== Oryza sativa OsJ_01342, Peptidyl-prolyl cis-trans isomerase ==

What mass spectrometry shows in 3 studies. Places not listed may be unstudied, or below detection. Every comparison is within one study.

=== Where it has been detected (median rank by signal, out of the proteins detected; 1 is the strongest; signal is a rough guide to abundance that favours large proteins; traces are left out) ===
seed: rank 1000 of 6000 (1 study)
leaf: rank 1300 of 7700 (2 studies, 1300 to 1400)
cultured cells: rank 870 of 1900 (1 study)

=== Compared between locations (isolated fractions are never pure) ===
seed vs leaf [Oryza sativa]: 1.7x higher (n=3)